Sus scrofa 39S ribosomal protein L12, mitochondrial isoform X2 (XP_020922114.1)

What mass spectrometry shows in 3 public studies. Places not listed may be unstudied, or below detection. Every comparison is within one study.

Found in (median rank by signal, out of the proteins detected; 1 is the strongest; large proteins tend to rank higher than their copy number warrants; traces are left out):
* heart — rank 710 of 1700 (1 study)
* skeletal muscle (thigh) — rank 740 of 1700 (1 study)
* skeletal muscle (upper arm) — rank 790 of 1600 (1 study)
* muscle satellite cells — rank 1100 of 2700 (1 study)